## Homo sapiens ST14 Suppressor of tumorigenicity 14 protein

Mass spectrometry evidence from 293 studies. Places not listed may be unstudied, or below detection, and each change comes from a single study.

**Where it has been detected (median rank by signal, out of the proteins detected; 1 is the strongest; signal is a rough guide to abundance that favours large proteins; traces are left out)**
- urinary bladder	#110 of 4600 (1 study)
- JJN-3 cells	#670 of 8400 (1 study)
- LS1034 cells	#860 of 7900 (1 study)
- OCI-Ly1 cells	#1000 of 7900 (1 study)
- SU.86.86 cells	#1200 of 7900 (1 study)
- OE33 cells	#1100 of 5500 (1 study)
- Kasumi-1 cells	#1000 of 4500 (1 study)
- intestinal organoid monolayers (Homo sapiens with microbial community)	#1200 of 6300 (1 study)
- intestine	#760 of 2400 (2 studies, 340 to 1200)
- enteroids	#1300 of 6300 (1 study)
- colon goblet cells	#1400 of 6800 (1 study)
- B-ALL cells	#700 of 1800 (1 study)
- organotypic epidermis	#1400 of 6700 (1 study)
- colon organoids	#1400 of 5400 (2 studies, 1200 to 1500)
- LP-1 cells	#1700 of 8100 (1 study)
- PEO1 cells	#1500 of 6300 (1 study)
- SNU-423 cells	#1600 of 6600 (1 study)
- T47D cells	#1200 of 3800 (5 studies, 1000 to 2900)
- N/TERT-1 keratinocytes	#1700 of 6900 (1 study)
- Ishikawa cells	#1700 of 6800 (1 study)
- HCT-15 cells	#1600 of 5900 (2 studies, 850 to 2300)
- HT-29 cells	#1700 of 7100 (6 studies, 560 to 2800)
- colon mucosa	#1300 of 3700 (4 studies, 1200 to 1500)
- NCI-H660 cells	#2100 of 9500 (1 study)
- H441 cells	#1900 of 7600 (3 studies, 400 to 4300)
- HaCaT cells (Homo sapiens with Human alphaherpesvirus 1)	#1700 of 5800 (1 study)
- GP2d cells	#1700 of 6200 (1 study)
- colorectal adenoma	#1600 of 5200 (2 studies, 1400 to 1900)
- MKN45 cells	#1100 of 2400 (1 study)
- KM12C cells	#1900 of 6800 (1 study)
- SW48 cells	#1300 of 3400 (1 study)
- HCC1937 cells	#1500 of 4100 (1 study)
- jejunal enterocytes	#1800 of 6200 (1 study)
- bronchial epithelial cells	#1600 of 4600 (2 studies, 1300 to 1900)
- HPAC cells	#1500 of 4300 (2 studies, 1400 to 1600)
- KM12SM cells	#1900 of 6700 (1 study)
- Ramos cells	#1800 of 5500 (4 studies, 1600 to 4100)
- gastric cancer cell lines	#2100 of 7500 (1 study)
- HaCaT cells	#2200 of 8400 (3 studies, 1600 to 4500)
- RC-K8 cells	#2100 of 7800 (1 study)
- LNCaP AI cells	#2000 of 6700 (1 study)
- intestinal epithelial cell monolayers	#1800 of 5500 (1 study)
- DLD-1 cells	#1600 of 4200 (8 studies, middle half 1400 to 2000)
- RERF-LC-KJ cells	#1400 of 3300 (1 study)
- pancreatic cancer cell lines	#1500 of 3500 (1 study)
- jejunal enteroids	#2100 of 6700 (1 study)
- induced hepatocytes	#1900 of 5900 (1 study)
- jejunal mucosa	#2000 of 6400 (1 study)
- Capan-2 cells	#1300 of 2400 (3 studies, 990 to 2300)
- Caco-2 cells	#1900 of 5200 (5 studies, 1100 to 2900)
- bile duct	#1800 of 4600 (1 study)
- urothelial cells	#2300 of 7500 (1 study)
- skin organoid epidermis	#2200 of 7100 (1 study)
- bronchial epithelial cells (Homo sapiens with Severe acute respiratory syndrome-related coronavirus)	#1900 of 5400 (1 study)
- bronchial epithelial cells (Homo sapiens with Severe acute respiratory syndrome coronavirus 2)	#1900 of 5400 (1 study)
- bronchoalveolar lavage fluid	#1200 of 2000 (1 study)
- urothelial cells (Homo sapiens with BK polyomavirus)	#2300 of 7500 (1 study)
- transplanted colon organoids	#1800 of 4700 (1 study)
- tumor	#2100 of 6200 (1 study)
- liver metastasis	#2200 of 7000 (1 study)
- THP-1 macrophages (Homo sapiens with Vaccinia virus)	#2400 of 7200 (1 study)
- HCT116 cells	#2100 of 5900 (26 studies, middle half 1900 to 2800)
- NCI-H292 cells	#2200 of 6000 (1 study)
- cultured cancer cells	#2600 of 8300 (1 study)
- Panc 10.05 cells	#2100 of 5500 (1 study)
- HGEK-16 gingival keratinocytes (Homo sapiens with Aggregatibacter actinomycetemcomitans)	#1700 of 3300 (1 study)
- urine	#1300 of 1900 (2 studies, 1000 to 1500)
- colon	#1900 of 4400 (6 studies, 1300 to 2400)
- SKM-1 cells	#2300 of 6000 (1 study)
- MCF10A cells	#2400 of 6800 (6 studies, 1400 to 3900)
- RPMI-8226 cells	#2300 of 6200 (2 studies, 2000 to 2700)
- OE19 cells	#1700 of 3200 (1 study)
- EBC-1 cells	#2200 of 5000 (2 studies, 1600 to 2800)
- KYSE-270 cells	#2800 of 8300 (1 study)
- AsPC-1 cells	#2500 of 6700 (1 study)
- esophagus	#2400 of 5800 (3 studies, 2200 to 3700)
- colorectal tumor	#2200 of 5100 (4 studies, 1500 to 2300)
- MM.1S cells	#2400 of 6100 (6 studies, 2000 to 4200)
- tumor interstitial fluid	#1500 of 2200 (1 study)
- prostate tumor orthograft (Homo sapiens with Mus musculus)	#1600 of 2700 (1 study)
- urothelial tumoroids	#2000 of 3800 (1 study)
- SCaBER cells	#2400 of 5400 (1 study)
- EGI-1 cells	#2500 of 5800 (1 study)
- HGEK-16 gingival keratinocytes (Homo sapiens with Aggregatibacter aphrophilus with Aggregatibacter actinomycetemcomitans)	#1900 of 3300 (1 study)
- colorectal cancer organoids	#2600 of 6300 (2 studies, 2400 to 2800)
- lung	#3000 of 8800 (3 studies, 2900 to 4400)
- pancreatic duct-like organoids	#2000 of 3900 (1 study)
- rectal cancer	#2100 of 4000 (1 study)
- HSC-6 cells	#1900 of 3200 (1 study)
- LS174T cells	#2300 of 4700 (2 studies, 1600 to 3000)
- ileum	#2000 of 3500 (1 study)
- iPSC-derived microglia	#2700 of 6700 (2 studies, 1300 to 4200)
- THP-1 cells	#2700 of 6200 (4 studies, 2200 to 2900)
- HGEK-16 gingival keratinocytes	#1900 of 3100 (1 study)
- low-grade serous ovarian carcinoma cell lines	#2500 of 5500 (1 study)
- monocyte-derived macrophages	#2600 of 5900 (3 studies, 1800 to 2800)
- SW480 cells	#2900 of 6900 (7 studies, 1400 to 4900)
- Calu-3 cells	#3000 of 7400 (2 studies, 2000 to 3900)
- Caco-2 cells (Homo sapiens with Severe acute respiratory syndrome coronavirus 2)	#2400 of 5100 (4 studies, 1900 to 2800)
- BT-20 cells	#2700 of 6000 (2 studies)
- MDA-MB-415 cells	#2200 of 4000 (1 study)
- HPAF-II cells	#2200 of 3800 (2 studies, 1400 to 2900)
- SCC-25 cells	#2000 of 3300 (1 study)
- THP-1 macrophages	#2600 of 5200 (6 studies, 1300 to 3700)
- ABC-1 cells	#2100 of 3300 (1 study)
- Calu-3 cells (Homo sapiens with Severe acute respiratory syndrome coronavirus 2)	#3100 of 7400 (4 studies, 2500 to 3900)
- keratinocytes	#2400 of 4300 (1 study)
- OVCAR-3 cells	#3400 of 8700 (2 studies, 2500 to 4300)
- placenta barrier model	#3100 of 7200 (1 study)
- TT cells	#3300 of 8100 (1 study)
- 22Rv1 cells	#2900 of 6100 (2 studies, 2500 to 3300)
- HGEK-16 gingival keratinocytes (Homo sapiens with Aggregatibacter aphrophilus)	#2100 of 3300 (1 study)
- pancreatic tumor epithelium	#2100 of 3200 (1 study)
- VCaP cells	#3100 of 7100 (1 study)
- tear fluid	#2100 of 3100 (3 studies, 1300 to 2200)
- epidermis of skin equivalent	#2300 of 3700 (1 study)
- HBEC3-KT cells	#2600 of 4600 (1 study)
- pancreatic tumor	#3500 of 8200 (2 studies, 3100 to 4000)
- SNU-C5 cells (Homo sapiens with Escherichia coli)	#3800 of 9100 (1 study)
- KM12L4a cells	#3000 of 5600 (1 study)
- head and neck squamous cell carcinoma tumor	#3900 of 9200 (1 study)
- exocrine pancreas	#3100 of 5800 (2 studies, 2400 to 3800)
- NCI-H1568 cells	#3400 of 7200 (1 study)
- Burkitt lymphoma tumor	#2800 of 4900 (1 study)
- SNU-C5 cells	#3600 of 8000 (1 study)
- nasal epithelium ALI culture	#2700 of 4300 (1 study)
- kidney cortex	#3200 of 6200 (1 study)
- metastatic pancreatic ductal adenocarcinoma tumor	#3500 of 7000 (1 study)
- nasal epithelium ALI culture (Homo sapiens with Severe acute respiratory syndrome coronavirus 2)	#2800 of 4300 (1 study)
- pancreatic islets	#3200 of 5800 (2 studies, 2100 to 4300)
- lung adenocarcinoma cells	#3600 of 7100 (2 studies, 2400 to 4800)
- urothelial tumor cells	#2600 of 3700 (1 study)
- Hep3B2.1-7 cells	#3400 of 6600 (1 study)
- MDA-MB-468 cells	#3600 of 7400 (2 studies, 1900 to 5300)
- prostate cancer cells	#4000 of 8400 (2 studies, 3500 to 4500)
- KM12 cells	#3200 of 5500 (2 studies, 2500 to 4000)
- trophoblast stem cells	#3200 of 5200 (2 studies, 2300 to 4100)
- patient-derived tumoroids	#3600 of 6600 (1 study)
- choroid plexus organoids	#3500 of 6300 (1 study)
- pancreas	#3500 of 6200 (1 study)
- PC-3 cells	#3600 of 6500 (2 studies, 2300 to 4800)
- SW1463 cells	#4200 of 8600 (1 study)
- ovarian tumor	#3900 of 7300 (3 studies, 2900 to 4000)
- ovarian carcinoma	#3000 of 4400 (1 study)
- prostate cancer organoids	#3900 of 7100 (1 study)
- oral squamous cell carcinoma	#3100 of 4600 (1 study)
- CaOV3 cells	#3300 of 5000 (1 study)
- MCF-7 cells	#4000 of 7300 (12 studies, middle half 3100 to 4300)
- LNCaP cells	#4000 of 6300 (3 studies, 2800 to 4300)
- A375 cells	#4900 of 9000 (1 study)
- JeKo-1 cells	#3800 of 5500 (1 study)
- MCF7 and T47D cells	#4400 of 7400 (1 study)
- embryonic stem cells	#4600 of 7900 (2 studies, 4100 to 5100)
- kidney tubulointerstitium	#4300 of 6800 (1 study)
- germinal vesicle oocytes	#4000 of 6000 (1 study)
- NCI-H929 cells	#4800 of 8500 (1 study)
- exocrine pancreas parenchyma	#4100 of 5900 (1 study)
- microglia	#4500 of 7200 (1 study)
- MV4-11 cells	#4500 of 6600 (2 studies, 2400 to 6600)
- breast	#4500 of 6600 (2 studies, 4000 to 5000)
- SW620 cells	#4800 of 7300 (2 studies, 4200 to 5500)
- embryoid bodies	#5600 of 9500 (1 study)
- OPM-2 cells	#5200 of 8100 (1 study)
- COR-L24 cells	#5400 of 8500 (1 study)
- pancreatic neuroendocrine neoplasm	#4900 of 7000 (1 study)
- foreskin fibroblasts	#5500 of 8800 (1 study)
- induced pluripotent stem cells	#5300 of 7800 (6 studies, 2000 to 5400)
- Merkel cell carcinoma xenograft tumor (Homo sapiens with Mus musculus)	#6200 of 11000 (1 study)
- LS180 cells	#6600 of 11000 (1 study)
- HEK293 cells	#7100 of 11000 (1 study)

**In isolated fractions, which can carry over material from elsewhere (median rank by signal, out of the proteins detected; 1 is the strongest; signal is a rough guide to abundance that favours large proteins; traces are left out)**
- HaCaT cells, cell surface	#44 of 1100 (1 study)
- LS1034 cells, culture medium	#100 of 5700 (1 study)
- MM.1S cells, cell surface	#88 of 2900 (1 study)
- THP-1 cells, cell surface	#40 of 540 (1 study)
- RPMI 8226 cells, cell surface	#93 of 2900 (2 studies, 90 to 96)
- MDA-MB-468 cells, culture medium	#89 of 2400 (1 study)
- colorectal cancer organoids, culture medium	#130 of 3700 (1 study)
- Capan-2 cells, culture medium	#54 of 560 (1 study)
- pancreatic cancer cell lines, cell surface	#150 of 3600 (1 study)
- N/TERT keratinocytes, cell surface	#140 of 2800 (1 study)
- COLO 205 cells, extracellular vesicles	#160 of 2100 (1 study)
- Caco-2 cells, culture medium	#160 of 2200 (1 study)
- DiFi cells, supermeres	#120 of 1100 (2 studies, 110 to 120)
- A431 cells, culture medium	#130 of 1100 (1 study)
- HCC4011 cells, culture medium	#120 of 850 (1 study)
- HT-29 cells, extracellular vesicles	#220 of 2300 (1 study)
- B cells, cell surface	#89 of 380 (1 study)
- HBEC34-KT cells, culture medium	#350 of 5000 (1 study)
- CD138+ myeloma plasma cells, cell surface	#120 of 510 (1 study)
- HCT116 cells, extracellular vesicles	#230 of 1800 (1 study)
- HaCaT cells, culture medium	#180 of 1100 (1 study)
- AsPC-1 cells, culture medium	#210 of 1300 (1 study)
- LoVo cells, extracellular vesicles	#270 of 2000 (1 study)
- HCT116 cells, membranes	#350 of 3100 (2 studies, 190 to 510)
- plasma cells, cell surface	#380 of 3500 (1 study)
- BJAB cells, cell surface	#200 of 940 (1 study)
- HT-29 cells, culture medium	#320 of 2200 (1 study)
- SW480 cells, extracellular vesicles	#280 of 1600 (2 studies, 250 to 300)
- Caco-2 cells, membranes	#360 of 2600 (1 study)
- T-47D cells, extracellular vesicles	#190 of 690 (1 study)
- COLO 205 cells, culture medium	#350 of 2200 (1 study)
- HCT116 cells, culture medium	#380 of 2500 (1 study)
- pancreatic cancer cell lines, culture medium	#430 of 2900 (2 studies, 240 to 610)
- colorectal cancer cell lines, culture medium	#530 of 4100 (1 study)
- keratinocytes, culture medium	#330 of 1200 (1 study)
- MCF-7 cells, extracellular vesicles	#430 of 2000 (1 study)
- KM12L4a cells, culture medium	#620 of 2700 (1 study)
- SW480 cells, culture medium	#770 of 3700 (2 studies, 490 to 1100)
- LoVo cells, culture medium	#620 of 2100 (1 study)
- cancer-associated fibroblasts, culture medium	#910 of 4100 (1 study)
- LNCaP cells, extracellular vesicles	#970 of 3800 (1 study)
- pancreatic ductal adenocarcinoma cells, secretome	#870 of 3100 (1 study)
- bronchial epithelial cells, mucus	#1000 of 4000 (1 study)
- nasal epithelial cells, mucus	#1000 of 4000 (1 study)
- lung cancer cell lines, culture medium	#1100 of 4100 (1 study)

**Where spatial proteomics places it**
- plasma membrane	THP-1 cells

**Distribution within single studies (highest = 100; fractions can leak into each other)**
- endometrium cancer cell lines 100, prostate cancer cell lines 74, upper aerodigestive tract cancer cell lines 68, esophagus cancer cell lines 57, down to pleura cancer cell lines 5
- HCC70 cells 100, HCC1937 cells 71, SK-BR-3 cells 64, HCC1187 cells 58, down to BT-549 cells 17
- T47D cells 100, BT-20 cells 63, SUM149PT cells 54, HCC1143 cells 49, down to CAL-51 cells 16
- HCC1599 cells 100, HCC2157 cells 83, HCC1937 cells 81, MDA-MB-468 cells 80, down to BT-549 cells 36
- HT-29 cells 100, induced pluripotent stem cells 8, RKO cells 2
- SKM-1 cells 100, MM6 cells 23, PLB-985 cells 21, SIG-M5 cells 19, down to MV4-11 cells 5
- MN-60 cells 100, TANOUE cells 69, COG-LL-332h cells 17, MOLT-4 cells 14, down to DND-41 cells 5
- SU.86.86 cells 100, KYSE-270 cells 27, TT cells 20, COR-L24 cells 6
- Caco-2 cells membranes 100, PNT2 cells membranes 36, SK-BR-3 cells membranes 22
- HCT116 cells 100, HEK293T cells 3, RPE1 cells 3, U2OS cells 2
- HPAC cells 100, Panc 10.05 cells 58, AsPC-1 cells 47, SW1990 cells 9
- NCI-H1437 cells culture medium 100, NCI-H1975 cells culture medium 34
- fractions of DiFi cells: extracellular vesicles 100, heavy extracellular vesicles 61, non-vesicular fraction 25

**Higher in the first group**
- embryoid body differentiation vs undifferentiated stem cells [embryoid bodies differentiated from human HS980 embryonic stem cells vs human HS980 embryonic stem cells]: 1.3x (n=3)
- neoplastic parenchyma vs histologically healthy acinar parenchyma [microdissected parenchymal regions of pancreas from pancreatic ductal adenocarcinoma patients]: 2.1x (n=9)
- BRG1 knockout after 8 months vs early time point [human HCT116 colorectal cancer cells]: 2.3x (n=2)
- iPSC 201B7 vs parental dermal fibroblasts [human induced pluripotent stem cells 201B7 vs human dermal fibroblasts HDF1388 in culture]: quantified only in iPSC (n=3)
- day 17 of differentiation vs day 0 [human induced pluripotent stem cells differentiated into keratinocytes in culture]: 3.7x (n=5)
- day 7 of differentiation vs day 0 iPSCs [human Ff-I01 iPSCs differentiated into hepatocyte-like cells in 2D culture]: 2x (n=3)
- day 9 of differentiation vs day 0 iPSCs [human Ff-I01 iPSCs differentiated into hepatocyte-like cells in 2D culture]: 2x (n=3)
- day 11 of differentiation vs day 0 iPSCs [human Ff-I01 iPSCs differentiated into hepatocyte-like cells in 2D culture]: 1.8x (n=3)
- day 17 of differentiation vs day 0 iPSCs [human Ff-I01 iPSCs differentiated into hepatocyte-like cells in 2D culture]: 3.1x (n=2)
- day 21 of differentiation vs day 0 iPSCs [human Ff-I01 iPSCs differentiated into hepatocyte-like cells in 2D culture]: 4.6x (n=3)
- large cell neuroendocrine carcinoma vs adenocarcinoma [early-stage non-small cell lung cancer tumours]: 1.4x (n=10)
- 500 nM brequinar (7 days) vs DMSO [human PaTu-8902 pancreatic cancer cells]: 1.4x (n=3)
- PMA-differentiated M0 macrophages vs undifferentiated THP-1 monocytes [PMA-differentiated human THP-1 macrophages vs human THP-1 cells]: 2.2x (n=3)
- 2% DMSO vs N2B27 medium without DMSO [human naive pluripotent stem cells differentiated in 2D culture toward trophectoderm]: 5.5x

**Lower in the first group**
- 22Rv1 prostate cancer cells vs benign RWPE-1 cells, both in MEM [human 22Rv1 prostate cancer cells vs human RWPE-1 benign prostate epithelial cells]: 4x (n=3)
- EBV infection (2 days) vs uninfected [primary B cells isolated from human peripheral blood and cultured]: 2.6x (n=3)
- EBV infection (4 days) vs uninfected [primary B cells isolated from human peripheral blood and cultured]: 3.9x (n=3)
- EBV infection (7 days) vs uninfected [primary B cells isolated from human peripheral blood and cultured]: 4.5x (n=3)
- EBV infection (14 days) vs uninfected [primary B cells isolated from human peripheral blood and cultured]: 7.7x (n=3)
- EBV infection (28 days) vs uninfected [primary B cells isolated from human peripheral blood and cultured]: 15x (n=3)
- SARS-CoV-2 infection (24 h) vs mock [human Calu-3 cells]: 1.4x (n=3)
- primary colorectal cancer tumour vs normal colon tissue [formalin-fixed paraffin-embedded tissue from colorectal cancer patients]: 1.8x (n=16)
- inflamed Crohn's disease vs non-IBD control [colon mucosa from surgical resections of humans]: 1.7x (n=8)
- colorectal adenocarcinoma vs matched benign colonic mucosa [colorectal adenocarcinoma tissue of colorectal cancer patients vs colonic mucosa of colorectal cancer patients]: 2.7x (n=15)
- covalent PIN1 inhibitor CL41 vs DMSO [cultured human cells]: 1.3x (n=2)
- embryoid body differentiation vs undifferentiated stem cells [embryoid bodies differentiated from human H9 embryonic stem cells vs human H9 embryonic stem cells]: 1.4x (n=3)
- invasive carcinoma vs FOXJ1-negative epithelium [laser-microdissected epithelial cells from human fallopian tube lesions and high-grade serous carcinoma]: 1.6x (n=6)
- gefitinib-resistant HCC827/GR vs parental HCC827 [human HCC827 lung adenocarcinoma cells]: quantified only in HCC827 parental (n=3)
- venetoclax-azacitidine resistant subline vs parental [human HL-60 acute myeloid leukemia cells]: 3.3x (n=4)
- Ngn2-induced neurons (18 days) vs hiPSCs [human hiPSC-derived Ngn2-induced neurons vs human hiPSCs]: 21x (n=2)
- day 1 vs day 0 of neuronal differentiation [H9 human embryonic stem cells differentiating into induced neurons by NGN2 induction]: 1.7x (n=2)
- day 2 vs day 0 of neuronal differentiation [H9 human embryonic stem cells differentiating into induced neurons by NGN2 induction]: 4.7x (n=2)
- day 4 vs day 0 of neuronal differentiation [H9 human embryonic stem cells differentiating into induced neurons by NGN2 induction]: 10x (n=2)
- day 6 vs day 0 of neuronal differentiation [H9 human embryonic stem cells differentiating into induced neurons by NGN2 induction]: 12x (n=2); this study has 3 more such comparisons
- Crohn's disease vs healthy control [intestinal biopsies (ileum or colon) from newly diagnosed, treatment-naive patients and healthy controls]: 2.6x (n=67)
- passage 0 vs day 17 of differentiation [human induced pluripotent stem cells differentiated into keratinocytes in culture]: 1.9x (n=5)
- day 3 of neuronal differentiation vs undifferentiated iPSCs [human KOLF2.1J iPSCs differentiated into neurons in culture]: quantified only in day 0 (n=5)
- CTL019 CAR-T cells (3 days) vs no CAR-T cells, non-targeting control [human JeKo-1 mantle cell lymphoma cells with CRISPR activation]: 2.1x (n=3)
- hepatocellular carcinoma vs intrahepatic cholangiocarcinoma on normal liver [fresh-frozen tumour tissue from patients with liver or bile duct cancers]: 2.6x (n=6)
- lymphocyte-rich hepatocellular carcinoma vs adjacent normal tissue [formalin-fixed paraffin-embedded liver tissue from patients with hepatocellular carcinoma]: 2x (n=13)
- LNCaP prostate cancer cells vs benign RWPE-1 cells, both in MEM [human LNCaP prostate cancer cells vs human RWPE-1 benign prostate epithelial cells]: 2.9x (n=3)
- tamoxifen-resistant (TAMR) vs parental, both serum-starved and unstimulated [human MCF7 breast cancer cells]: 2.1x (n=3)
- 100 nM crenolanib vs DMSO control [extracellular vesicles secreted by human MOLM-14 acute myeloid leukemia cells]: 2.1x (n=3)
- 10 nM crenolanib plus 50 nM HPI-1 vs DMSO control [extracellular vesicles secreted by human MOLM-14 acute myeloid leukemia cells]: 2.1x (n=3)
- compound T (48 h) vs DMSO [human NCI-H660 cells]: 1.6x (n=3)
- compound T (48 h) vs DMSO [human PC3 cells]: 1.5x (n=3)
- KSFM vs MEM culture medium in RWPE-1 cells [human RWPE-1 benign prostate epithelial cells]: 3.4x (n=3)
- acidic pH 6.4 vs pH 7.4, both in hypoxia [human SW1222 colorectal cancer cells]: 1.5x (n=3)
- SW620 vs SW480 cells [human SW620 colorectal adenocarcinoma cells vs human SW480 colorectal adenocarcinoma cells]: 1.6x (n=3)
- 20 nm ammonium gold nanoparticles (15 µg/mL, 24 h) vs untreated [undifferentiated human THP-1 monocytic cells]: 1.7x (n=3)
- heat-inactivated MVA (12 h) vs mock-infected (12 h) [PMA-differentiated human THP-1 macrophages]: 1.5x (n=2)
- LPS + IFNγ (48 h) vs PBS control [PMA-differentiated human THP-1 macrophages]: 9x (n=4)

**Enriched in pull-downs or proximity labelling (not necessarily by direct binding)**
- furan-biotin BF with NBS oxidation vs DMSO only [avidin pull-downs from cultured human epithelial cells surface-labelled on ice]: quantified only in BF + NBS (n=3)
- Ac4GalNAz-labelled pull-down vs vehicle (DMSO) pull-down [streptavidin pull-downs of newly synthesized extracellular matrix proteins from human NCI-H358 lung carcinoma cell tumoroids]: quantified only in tumoroid Ac4GalNAz (n=4)
- basolateral biotinylated pull-down vs non-biotinylated background [NeutrAvidin pull-downs from polarized human T84 cell monolayers on transwell inserts]: 5x (n=4)

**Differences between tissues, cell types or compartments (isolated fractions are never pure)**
- immune-enriched vs tumor-enriched cellular neighborhood [archival FFPE triple-negative breast cancer tissue, laser-microdissected cellular neighborhoods]: 2.2x lower (n=4)
- exomeres vs extracellular vesicle pellet, 3D culture [conditioned medium of human DiFi colorectal cancer cells]: 2.6x higher (n=3)
- supermeres vs extracellular vesicle pellet, 3D culture [conditioned medium of human DiFi colorectal cancer cells]: 2.9x higher (n=3)
- non-vesicular fraction vs small EVs [conditioned medium of human DiFi colorectal cancer cells grown in a 3D hollow-fiber bioreactor]: 4x lower (n=4)
- FOXJ1-positive vs FOXJ1-negative epithelium [laser-microdissected epithelial cells from human fallopian tube lesions and high-grade serous carcinoma]: 1.7x lower (n=25)
- HCT116 vs HCT15 cells, both with BSA vehicle [Homo sapiens]: 1.6x lower (n=6)
- HT-29 cells vs iPSCs [Homo sapiens]: 12x higher (n=3)
- small extracellular vesicles vs cell lysate [human SW620 colorectal cancer cells]: quantified only in SW620 sEV (n=3)
- large extracellular vesicles vs cell lysate [human SW620 colorectal cancer cells]: quantified only in SW620 lEV (n=3)
- small membrane-bound remnants vs cell lysate [human SW620 colorectal cancer cells]: quantified only in SW620 sMB-R (n=3)